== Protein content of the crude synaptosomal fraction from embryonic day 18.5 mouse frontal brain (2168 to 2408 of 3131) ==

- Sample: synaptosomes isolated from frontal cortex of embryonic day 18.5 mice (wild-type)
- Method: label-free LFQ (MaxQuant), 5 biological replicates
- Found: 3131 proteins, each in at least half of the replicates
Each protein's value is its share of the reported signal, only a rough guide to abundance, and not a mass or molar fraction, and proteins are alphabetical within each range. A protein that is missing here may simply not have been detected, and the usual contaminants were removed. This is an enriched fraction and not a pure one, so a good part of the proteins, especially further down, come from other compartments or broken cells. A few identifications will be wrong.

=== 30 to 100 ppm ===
symbol,protein name,usual location
Acp2,Lysosomal acid phosphatase,lysosome
Acss1,"Acetyl-coenzyme A synthetase 2-like, mitochondrial",mitochondrion
Adcy5,Adenylate cyclase type 5,cell membrane and cell projection
Agap2,"Arf-GAP with GTPase, ANK repeat and PH domain-containing protein 2",cytoplasm and nucleus
Agpat3,1-acyl-sn-glycerol-3-phosphate acyltransferase gamma,endoplasmic reticulum and nucleus
Akt3,RAC-gamma serine/threonine-protein kinase,nucleus and cytoplasm
Amfr,E3 ubiquitin-protein ligase AMFR,endoplasmic reticulum
Amz2,Archaemetzincin-2,
Ap2s1,AP-2 complex subunit sigma,cell membrane and membrane
Apba2,Amyloid-beta A4 precursor protein-binding family A member 2,
Apbb1,Amyloid beta precursor protein binding family B member 1,cell membrane and cytoplasm
Apc,Adenomatous polyposis coli protein,cell junction and adherens junction
Arl2,ADP-ribosylation factor-like protein 2,mitochondrion and cytoplasm
Asah1,Acid ceramidase,lysosome and secreted
Asrgl1,Isoaspartyl peptidase/L-asparaginase,cytoplasm
Atp8a1,Phospholipid-transporting ATPase IA,cytoplasmic vesicle and secretory vesicle
Atxn2,Ataxin-2,cytoplasm
Bcat1,"Branched-chain-amino-acid aminotransferase, cytosolic",cytoplasm
Bcs1l,Mitochondrial chaperone BCS1,mitochondrion
Bphl,Serine hydrolase BPHL,mitochondrion
Brsk1,Serine/threonine-protein kinase BRSK1,cytoplasm and nucleus
Ca2,Carbonic anhydrase 2,cytoplasm and cell membrane
Cacnb3,Voltage-dependent L-type calcium channel subunit beta-3,cytoplasm
Camlg,Guided entry of tail-anchored proteins factor CAMLG,endoplasmic reticulum
Camsap1,Calmodulin-regulated spectrin-associated protein 1,cytoplasm and cytoskeleton
Caskin1,Caskin-1,cytoplasm
Ccz1,Vacuolar fusion protein CCZ1 homolog,lysosome
Cd47,Leukocyte surface antigen CD47,
Cdh10,Cadherin-10,cell membrane
Cdkn1b,Cyclin-dependent kinase inhibitor 1B,nucleus and cytoplasm
Celf1,CUGBP Elav-like family member 1,nucleus and cytoplasm
Chchd1,Small ribosomal subunit protein mS37,mitochondrion and nucleus
Chn1,N-chimaerin,
Clstn1,Calsyntenin-1,postsynaptic cell membrane and endoplasmic reticulum
Cltb,Clathrin light chain B,cytoplasmic vesicle membrane and membrane
Cmtr1,Cap-specific mRNA (nucleoside-2'-O-)-methyltransferase 1,nucleus
Cnot10,CCR4-NOT transcription complex subunit 10,cytoplasm and nucleus
Cnot9,CCR4-NOT transcription complex subunit 9,nucleus and cytoplasm
Cpne5,Copine-5,perikaryon and cell projection
Cpt2,"Carnitine O-palmitoyltransferase 2, mitochondrial",mitochondrion
Crabp1,Cellular retinoic acid-binding protein 1,cytoplasm
Crtc1,CREB-regulated transcription coactivator 1,cytoplasm and nucleus
Csnk1a1,Casein kinase I isoform alpha,cytoplasm and cytoskeleton
Csnk2a2,Casein kinase II subunit alpha',nucleus and cytoplasm
Ctps2,CTP synthase 2,
Ctsl,Procathepsin L,lysosome and apical cell membrane
Cttnbp2nl,CTTNBP2 N-terminal-like protein,cell projection and lamellipodium
Cul1,Cullin-1,
Cul2,Cullin-2,nucleus
Cyb5r1,NADH-cytochrome b5 reductase 1,membrane
D430041D05Rik,RIKEN cDNA D430041D05 gene,
Daam1,Disheveled-associated activator of morphogenesis 1,cytoplasm and cytoskeleton
Dchs1,Protocadherin-16,cell membrane
Dcp1a,mRNA-decapping enzyme 1A,cytoplasm and p-body
Dcun1d1,DCN1-like protein 1,nucleus and cytoplasm
Dcun1d3,DCN1-like protein 3,cell membrane and cytoplasm
Dhodh,"Dihydroorotate dehydrogenase (quinone), mitochondrial",mitochondrion
Dmxl2,DmX-like protein 2,cytoplasmic vesicle and secretory vesicle
Dnajc3,DnaJ homolog subfamily C member 3,endoplasmic reticulum
Ecpas,Proteasome adapter and scaffold protein ECM29,endoplasmic reticulum and endosome
Ecsit,"Evolutionarily conserved signaling intermediate in Toll pathway, mitochondrial",cytoplasm and nucleus
Edc3,Enhancer of mRNA-decapping protein 3,cytoplasm and p-body
Efr3b,Protein EFR3 homolog B,cell membrane and cytoplasm
Ehbp1,EH domain-binding protein 1,cytoplasm and membrane
Eif2b4,Translation initiation factor eIF2B subunit delta,cytoplasm and cytosol
Eif4g2,Eukaryotic translation initiation factor 4 gamma 2,
Elfn2,Protein phosphatase 1 regulatory subunit 29,membrane
Elmo2,Engulfment and cell motility protein 2,cytoplasm and cytosol
Erbin,Erbin,cell junction and hemidesmosome
Eri3,ERI1 exoribonuclease 3,
Fabp3,"Fatty acid-binding protein, heart",cytoplasm
Fam234b,Protein FAM234B,membrane and Golgi
Fam3c,Protein FAM3C,secreted and cytoplasmic vesicle
Fbl,rRNA 2'-O-methyltransferase fibrillarin,nucleus and nucleolus
Fermt2,Fermitin family homolog 2,cytoplasm and cell cortex
Flii,Protein flightless-1 homolog,nucleus and cytoplasm
Fn1,Fibronectin,secreted and extracellular space
Fto,Alpha-ketoglutarate-dependent dioxygenase FTO,nucleus and cytoplasm
Fubp3,Far upstream element (FUSE) binding protein 3,
Gaa,Lysosomal alpha-glucosidase,lysosome
Gatm,"Glycine amidinotransferase, mitochondrial",mitochondrion
Gcdh,"Glutaryl-CoA dehydrogenase, mitochondrial",mitochondrion
Gkap1,G kinase-anchoring protein 1,Golgi
Glipr2,Golgi-associated plant pathogenesis-related protein 1,Golgi
Gnal,Guanine nucleotide-binding protein G(olf) subunit alpha,cell membrane
Gns,N-acetylglucosamine-6-sulfatase,lysosome
Golga5,Golgin subfamily A member 5,Golgi
Gpc6,Glypican-6,cell membrane and secreted
Gprasp1,G-protein coupled receptor-associated sorting protein 1,cytoplasm
Gpx7,Glutathione peroxidase 7,secreted
Grhpr,Glyoxylate reductase/hydroxypyruvate reductase,
Grn,Progranulin,secreted and lysosome
Gucy1a1,Guanylate cyclase soluble subunit alpha-1,cytoplasm
Guk1,Guanylate kinase,photoreceptor inner segment and cytoplasm
Hdac6,Protein deacetylase HDAC6,cytoplasm and cytoskeleton
Hnrnpc,Heterogeneous nuclear ribonucleoproteins C1/C2,nucleus
Hs2st1,Heparan sulfate 2-O-sulfotransferase 1,Golgi
Hsdl2,Hydroxysteroid dehydrogenase-like protein 2,peroxisome and mitochondrion
Hspa14,Heat shock 70 kDa protein 14,cytoplasm and cytosol
Hspbp1,Hsp70-binding protein 1,
Ighg2c,Immunoglobulin heavy constant gamma 2C,
Iscu,Iron-sulfur cluster assembly enzyme ISCU,mitochondrion
Itm2b,Integral membrane protein 2B,Golgi and cell membrane
Jakmip1,Janus kinase and microtubule-interacting protein 1,cytoplasm and cytoskeleton
Kif2a,Kinesin-like protein KIF2A,cytoplasm and cytoskeleton
Kif3a,Kinesin-like protein KIF3A,cytoplasm and cytoskeleton
Kng1,Kininogen-1,secreted and extracellular space
Lrch2,Leucine-rich repeat and calponin homology domain-containing protein 2,
Lrrc8a,Volume-regulated anion channel subunit LRRC8A,cell membrane and lysosome
Lsm4,U6 snRNA-associated Sm-like protein LSm4,nucleus
Luc7l,Putative RNA-binding protein Luc7-like 1,
Lypla1,Acyl-protein thioesterase 1,cytoplasm and cell membrane
M6pr,Cation-dependent mannose-6-phosphate receptor,lysosome
Mcm7,DNA replication licensing factor MCM7,nucleus and chromosome
Mfn1,Mitofusin-1,mitochondrion
Minpp1,Multiple inositol polyphosphate phosphatase 1,endoplasmic reticulum and secreted
Mpped2,Metallophosphoesterase MPPED2,
Mrpl13,Large ribosomal subunit protein uL13m,mitochondrion
Mrpl14,Large ribosomal subunit protein uL14m,mitochondrion
Mrpl16,Large ribosomal subunit protein uL16m,mitochondrion
Mrpl27,Large ribosomal subunit protein bL27m,mitochondrion
Mrpl49,Large ribosomal subunit protein mL49,mitochondrion
Mrps11,Small ribosomal subunit protein uS11m,mitochondrion
Mrps18a,Large ribosomal subunit protein mL66,mitochondrion
Mrps34,Small ribosomal subunit protein mS34,mitochondrion
Msra,Mitochondrial peptide methionine sulfoxide reductase,mitochondrion and cytoplasm
Mtif2,"Translation initiation factor IF-2, mitochondrial",mitochondrion
Mtmr1,Phosphatidylinositol-3-phosphate phosphatase MTMR1,cell membrane and cytoplasm
Mtor,Serine/threonine-protein kinase mTOR,lysosome and endoplasmic reticulum
Mtss1,Protein MTSS 1,cytoplasm and cytoskeleton
Mvk,Mevalonate kinase,cytoplasm and peroxisome
Ndufb8,"NADH dehydrogenase [ubiquinone] 1 beta subcomplex subunit 8, mitochondrial",mitochondrion
Nell2,Protein kinase C-binding protein NELL2,secreted
Nfib,Nuclear factor 1 B-type,nucleus
Nos1,Nitric oxide synthase 1,cell membrane and sarcolemma
Nploc4,Nuclear protein localization protein 4 homolog,cytoplasm and cytosol
Nsun2,RNA cytosine C(5)-methyltransferase NSUN2,nucleus and nucleolus
Ntrk3,NT-3 growth factor receptor,membrane
Nucb1,Nucleobindin-1,Golgi and cytoplasm
Nudcd3,NudC domain-containing protein 3,
Nudt11/Nudt10,Diphosphoinositol polyphosphate phosphohydrolase 3-beta,cytoplasm
Osbpl9,Oxysterol-binding protein-related protein 9,late endosome membrane and Golgi
P4ha1,Prolyl 4-hydroxylase subunit alpha-1,endoplasmic reticulum
Pcdh9,Protocadherin 9,
Pcm1,Pericentriolar material 1 protein,cytoplasm and cytoskeleton
Pdcd10,Programmed cell death protein 10,cytoplasm and Golgi
Pde10a,"cAMP and cAMP-inhibited cGMP 3',5'-cyclic phosphodiesterase 10A",cytoplasm and cytosol
Pdpr,"Pyruvate dehydrogenase phosphatase regulatory subunit, mitochondrial",mitochondrion
Pef1,Peflin,cytoplasm and endoplasmic reticulum
Pgm2l1,"Glucose 1,6-bisphosphate synthase",cytoplasm and cytosol
Pgm3,Phosphoacetylglucosamine mutase,
Picalm,Phosphatidylinositol-binding clathrin assembly protein,cell membrane and membrane
Pip4p1,"Type 1 phosphatidylinositol 4,5-bisphosphate 4-phosphatase",late endosome membrane and lysosome
Pip4p2,"Type 2 phosphatidylinositol 4,5-bisphosphate 4-phosphatase",late endosome membrane and lysosome
Pnp,Purine nucleoside phosphorylase,cytoplasm
Ppp1r12a,Protein phosphatase 1 regulatory subunit 12A,cytoplasm and cytoskeleton
Ppp4c,Serine/threonine-protein phosphatase 4 catalytic subunit,cytoplasm and nucleus
Pqbp1,Polyglutamine-binding protein 1,nucleus and cytoplasmic granule
Prkar1b,cAMP-dependent protein kinase type I-beta regulatory subunit,cell membrane
Prpf8,Pre-mRNA-processing-splicing factor 8,nucleus
Prps2,Ribose-phosphate pyrophosphokinase 2,
Prxl2b,Prostamide/prostaglandin F synthase,cytoplasm and cytosol
Psme2,Proteasome activator complex subunit 2,
Psme3,Proteasome activator complex subunit 3,nucleus and cytoplasm
Ptp4a2,Protein tyrosine phosphatase type IVA 2,cell membrane and early endosome
Q8C3W1,Uncharacterized protein C1orf198 homolog,cytoplasm
Qrich1,Transcriptional regulator QRICH1,nucleus and cytoplasm
Rab11fip2,Rab11 family-interacting protein 2,cell membrane and recycling endosome membrane
Rab11fip5,Rab11 family-interacting protein 5,cytoplasm and recycling endosome membrane
Rab4a,Ras-related protein Rab-4A,membrane and cytoplasm
Ralb,Ras-related protein Ral-B,cell membrane and midbody
Ralgapb,Ral GTPase-activating protein subunit beta,
Raly,RNA-binding protein Raly,nucleus
Rap2b,Ras-related protein Rap-2b,recycling endosome membrane
Rbm42,RNA-binding protein 42,nucleus and cytoplasm
Rcc1,Regulator of chromosome condensation,nucleus and chromosome
Relch,RAB11-binding protein RELCH,recycling endosome and Golgi
Rpap3,RNA polymerase II-associated protein 3,
Rsl1d1,Ribosomal L1 domain-containing protein 1,nucleus and nucleolus
Rtf1,RNA polymerase-associated protein RTF1 homolog,nucleus and nucleoplasm
Sbf2,Myotubularin-related protein 13,cytoplasm and perinuclear region
Scg3,Secretogranin-3,cytoplasmic vesicle and secretory vesicle
Sec16a,Protein transport protein Sec16A,endoplasmic reticulum and Golgi
Sec23b,Protein transport protein Sec23B,cytoplasmic vesicle and copii-coated vesicle membrane
Sema4c,Semaphorin-4C,postsynaptic density membrane and cytoplasmic vesicle
Sf3b1,Splicing factor 3B subunit 1,nucleus
Sf3b2,Splicing factor 3B subunit 2,nucleus
Shmt1,"Serine hydroxymethyltransferase, cytosolic",cytoplasm
Slc12a7,Solute carrier family 12 member 7,cell membrane
Slc16a1,Monocarboxylate transporter 1,cell membrane and basolateral cell membrane
Slc17a6,Vesicular glutamate transporter 2,cytoplasmic vesicle and secretory vesicle
Slc25a23,Mitochondrial adenyl nucleotide antiporter SLC25A23,mitochondrion
Slc25a25,Mitochondrial adenyl nucleotide antiporter SLC25A25,mitochondrion
Slc27a1,Long-chain fatty acid transport protein 1,cell membrane and mitochondrion
Slc8a2,Sodium/calcium exchanger 2,cell membrane and basolateral cell membrane
Slc9a6,Sodium/hydrogen exchanger 6,endosome membrane and recycling endosome membrane
Smad2/Smad3/Smad9,Mothers against decapentaplegic homolog 2,cytoplasm and nucleus
Smarcc2,SWI/SNF complex subunit SMARCC2,nucleus
Smc1a,Structural maintenance of chromosomes protein 1A,nucleus and chromosome
Sorbs2,Sorbin and SH3 domain-containing protein 2,cytoplasm and perinuclear region
Sparcl1,SPARC-like protein 1,secreted and extracellular space
Srgap1,SLIT-ROBO Rho GTPase-activating protein 1,
Srrm1,Serine/arginine repetitive matrix protein 1,nucleus
Strn,Striatin,cytoplasm and membrane
Supt5h,Transcription elongation factor SPT5,nucleus
Syt2,Synaptotagmin-2,cytoplasmic vesicle and secretory vesicle
Taok1,Serine/threonine-protein kinase TAO1,cytoplasm
Tapt1,Transmembrane anterior posterior transformation protein 1,cytoplasm and cytoskeleton
Tbc1d10b,TBC1 domain family member 10B,cytoplasm
Tbc1d24,TBC1 domain family member 24,cell membrane and cytoplasm
Tbrg4,FAST kinase domain-containing protein 4,mitochondrion
Thnsl1,Threonine synthase-like 1,
Thrap3,Thyroid hormone receptor-associated protein 3,nucleus and nucleoplasm
Tkfc,Triokinase/FMN cyclase,
Tmco1,Calcium load-activated calcium channel,endoplasmic reticulum and Golgi
Tnrc6b,Trinucleotide repeat-containing gene 6B protein,cytoplasm and p-body
Tnrc6c,Trinucleotide repeat-containing gene 6C protein,
Tomm22,Mitochondrial import receptor subunit TOM22 homolog,mitochondrion
Tpd52,Tumor protein D52,
Tpm4,Tropomyosin alpha-4 chain,cytoplasm and cytoskeleton
Trappc5,Trafficking protein particle complex subunit 5,Golgi and endoplasmic reticulum
Trir,Telomerase RNA component interacting RNase,
Trmu,Mitochondrial tRNA-specific 2-thiouridylase 1,mitochondrion
Txndc17,Thioredoxin domain-containing protein 17,cytoplasm
Uba5,Ubiquitin-like modifier-activating enzyme 5,cytoplasm and nucleus
Ube2e3/Ube2e2,Ubiquitin-conjugating enzyme E2 E3,nucleus and cytoplasm
Ube4a,Ubiquitin conjugation factor E4 A,cytoplasm
Ubtd2,Ubiquitin domain-containing protein 2,cytoplasm
Ugdh,UDP-glucose 6-dehydrogenase,
Usp30,Ubiquitin carboxyl-terminal hydrolase 30,mitochondrion
Vamp4,Vesicle-associated membrane protein 4,Golgi
Vat1l,Synaptic vesicle membrane protein VAT-1 homolog-like,
Vcam1,Vascular cell adhesion protein 1,cell membrane and secreted
Vcpip1,Deubiquitinating protein VCPIP1,nucleus and cytoplasm
Vps26c,Vacuolar protein sorting-associated protein 26C,endosome
Vps33a,Vacuolar protein sorting-associated protein 33A,cytoplasmic vesicle and late endosome membrane
Vps39,Vam6/Vps39-like protein,cytoplasm and lysosome
Vps51,Vacuolar protein sorting-associated protein 51 homolog,Golgi and recycling endosome
Vps53,Vacuolar protein sorting-associated protein 53 homolog,Golgi and endosome membrane
Xpr1,Solute carrier family 53 member 1,cell membrane
Zc3h4,Zinc finger CCCH domain-containing protein 4,chromosome